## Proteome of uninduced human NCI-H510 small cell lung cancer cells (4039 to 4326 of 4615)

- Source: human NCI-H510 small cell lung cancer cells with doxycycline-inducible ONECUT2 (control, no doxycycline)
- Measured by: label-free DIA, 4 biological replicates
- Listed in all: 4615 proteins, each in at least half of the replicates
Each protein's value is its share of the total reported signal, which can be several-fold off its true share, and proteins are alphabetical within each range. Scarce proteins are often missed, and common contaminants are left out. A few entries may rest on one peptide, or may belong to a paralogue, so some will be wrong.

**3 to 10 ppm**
- C1orf174
- DNMT1
- EZH2
- FAM3A
- GPATCH11
- MKLN1
- PLEKHA5
- RPAIN
- TAPBP

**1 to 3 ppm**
- ACAD10
- ACADVL
- ACTG1
- ACTR8
- ADAM15
- AKT1
- ALAD
- ALG3
- ANAPC2
- APOL2
- ARFGAP2
- ARHGEF7
- ARMH3
- ASB3
- ASCC1
- ATRN
- ATXN3
- BAD
- BANP
- BLOC1S3
- BOD1L1
- BORCS5
- BRD2
- BRMS1L
- C11orf68
- C1QL1
- CACTIN
- CAMK2B
- CAMSAP3
- CASTOR2/CASTOR1
- CBFA2T2
- CCDC50
- CCDC51
- CCNT1
- CD46
- CDK12
- CEL
- CELF3
- CENPH
- CEP85
- CERS6
- CETN2
- CHD3
- CHMP6
- CHP1
- CIAO2A
- CLK3
- CLTB
- CLTCL1
- CNOT11
- CNOT7
- COMMD8
- COX11
- CPEB4/CPEB2
- CRELD1
- CWF19L1
- CYP27A1
- DDX19A
- DLG3
- DNAAF5
- DNAJB12
- DNAJB2
- DNMT3A
- DUSP3
- DUT
- E2F3
- EED
- ELMO2
- EMSY
- EP400
- EPB41L5
- EPS15
- ERCC4
- ERLEC1
- ESYT1
- ETFDH
- FAAH
- FAHD2A
- FAM20B
- FAM98C
- FARP2
- FARS2
- FBLN1
- FBXL12
- FBXL18
- FBXO42
- FBXO45
- FBXO7
- FOXA1
- FOXJ3
- GCHFR
- GEMIN7
- GINS1
- GINS3
- GLE1
- GLMN
- GMPS
- GOLGA6L4/GOLGA6L9/GOLGA6L10/…
- GON4L/YY1AP1
- GPN3
- GRB7
- HAUS5
- HECTD1
- HMBS
- HMCES
- HOXD4/HOXA4
- HSCB
- IFT25
- IL1RL1
- INO80B
- INPP4B
- INPP5K
- INSR
- INTS7
- KDM2B
- KHNYN
- KIF26A
- KLC2
- KLHL36
- LDB3
- LEPROT
- LGMN
- LIPA
- LMBRD2
- LPL
- LRATD2
- LRBA
- LRRC8A
- LRRFIP1
- MAF1
- MAP2K3
- MAP2K6
- MAP3K20
- MAST3
- MAU2
- MBP
- MED1
- METTL2B
- METTL5
- MFGE8
- MGRN1
- Mgu
- MIB1
- MRPL30
- MRPL43
- MRPL52
- MRPS11
- MRTFB
- MTARC2
- NADSYN1
- NBDY
- NDOR1
- NDUFA12
- NEURL4
- NFIC
- NFYA
- NIT1
- NOVA2
- NPM1
- NSF
- NSUN5
- NUB1
- OCLN
- ONECUT2
- ORC4
- OXR1
- PAK1
- PARN
- PASK
- PATL1
- PCNT
- PCYT2
- PDE4DIP
- PGS1
- PHF14
- PI4KA
- PICALM
- PIP4P2
- PLCB4
- PLOD2
- PLS3
- PNPLA4
- POLB
- POLRMT
- PPIC
- PPL
- PPP1R2
- PPP1R21
- PPP1R9B
- PPP6R3
- PRDM10
- PRDM2
- PRDX5
- PRKAA2
- PRPF39
- PSMD13
- PTBP3
- PTPN6
- RABEPK
- RABGEF1
- RCOR3
- REPS1
- RMDN1
- RNPS1
- RPS4Y2
- RPUSD2
- RTL8A
- RTL8C
- RTN4
- S.avidinii
- SCOC
- SEC22A
- SELENOS
- SGIP1
- SH3GL1
- SH3PXD2A
- SIK3
- SIX1
- SLC27A3
- SLC29A3
- SLC35E1
- SLFN13
- SMAD1
- SNX6
- SP2
- SPINT1
- SPTB
- SREK1IP1
- ST8SIA1
- STAM2
- STAMBP
- STAT3
- STK11IP
- STK25
- SUMO1
- SUN1
- SYTL1
- TAF3
- TASOR2
- TBC1D10B
- TBP/TBPL2
- TCAF1
- TCF12
- TDP2
- TEX264
- TGFBRAP1
- TMEM160
- TMEM192
- TMEM38B
- TONSL
- TRA2A
- TRIM65
- TRIM72
- TRNAU1AP
- TSEN15
- TSSC4
- TTI2
- TTL
- TXNDC15
- TYSND1
- UBAP2
- UGCG
- UQCR10
- URI1
- USHBP1
- USP28
- USP47
- VPS33B
- VPS39
- VRK2
- WASL
- XPO4
- XXYLT1
- ZC3HC1
- ZCCHC9
- ZFAND3
- ZMYM3
- ZNF48
- ZNF592